RGPD1 RANBP2-like and GRIP domain-containing protein 1, Homo sapiens

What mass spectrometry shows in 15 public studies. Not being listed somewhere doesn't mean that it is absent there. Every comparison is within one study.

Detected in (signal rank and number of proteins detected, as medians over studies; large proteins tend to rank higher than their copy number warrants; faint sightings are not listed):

  aortic smooth muscle cells [#1000 of 5300 (1 study)]
  SEM cells [#1500 of 8100 (1 study)]
  thyroid [#820 of 1900 (1 study)]
  lymph node [#1300 of 2000 (1 study)]
  heart left ventricle [#1700 of 2500 (1 study)]
  Jurkat cells [#4600 of 7700 (1 study)]
  iPSC-derived cardiomyocytes [#5700 of 11000 (1 study)]
  MDA-MB-231 cells [#4800 of 7000 (2 studies, 3100 to 6500)]
  medulloblastoma [#4900 of 7200 (1 study)]

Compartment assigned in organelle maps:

  centrosome [HEK293 cells]

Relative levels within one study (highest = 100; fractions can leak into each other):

  ALL-SIL cells 100, DND-41 cells 86, HPB-ALL cells 69, MOLT-14 cells 65, down to COG-LL-394h cells 4

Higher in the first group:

  human Huh7 hepatoma cells | MERS-CoV infection (24 h) vs mock | 1.4-fold (n=3)

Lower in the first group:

  human induced pluripotent stem cells differentiated into keratinocytes in culture | day 17 of differentiation vs day 0 | 1.7-fold (n=5)

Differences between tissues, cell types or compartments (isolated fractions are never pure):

  Homo sapiens CD4+ T cells | membrane/organelle fraction vs cytosol, resting cells | 2.2-fold lower (n=3)

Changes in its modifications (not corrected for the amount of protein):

  S1255 phosphorylation (P0DJD0): human Jurkat T cells | activation for 6 h vs unstimulated | 2.5-fold higher (n=3)
  S1255 phosphorylation (P0DJD0): human Jurkat T cells | activation for 18 h vs unstimulated | 1.8-fold higher (n=3)